## aroE (Shikimate dehydrogenase (NADP(+))), Streptococcus pneumoniae

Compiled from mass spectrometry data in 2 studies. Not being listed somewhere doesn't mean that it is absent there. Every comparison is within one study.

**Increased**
* in vivo-mimicking metal medium (IVM-CDM) vs standard CDM — Streptococcus pneumoniae strain BHN100 cultured to exponential phase — 1.6x (n=3)
* RPMI with glucose vs serum — cultures of Streptococcus pneumoniae strain 4559 — 2.6x (n=6)
* RPMI with galactose vs serum — cultures of Streptococcus pneumoniae strain 4559 — 2.9x (n=6)
* RPMI with glucose vs serum — cultures of Streptococcus pneumoniae strain 947 — 1.8x (n=6)
* RPMI with galactose vs serum — cultures of Streptococcus pneumoniae strain 947 — 1.8x (n=6)